# Gallus gallus HMMR Uncharacterized protein

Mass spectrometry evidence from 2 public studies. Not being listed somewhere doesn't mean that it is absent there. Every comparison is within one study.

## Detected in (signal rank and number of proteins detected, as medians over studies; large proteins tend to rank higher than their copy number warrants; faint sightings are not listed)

- DT40 cells  rank 2000 of 5100 (2 studies, 1600 to 2300)

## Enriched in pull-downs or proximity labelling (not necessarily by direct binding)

- pull-downs of centriolar satellites from sucrose gradient fractions of chicken DT40 cells expressing PCM1-GFP | anti-GFP pull-down of PCM1-GFP vs IgG control pull-down | quantified only in anti-GFP PCM1 (n=5)
- pull-downs of centriolar satellites from sucrose gradient fractions of chicken STIL knockout DT40 cells expressing PCM1-GFP | anti-GFP pull-down of PCM1-GFP vs IgG control pull-down, in STIL knockout cells | 180x (n=4)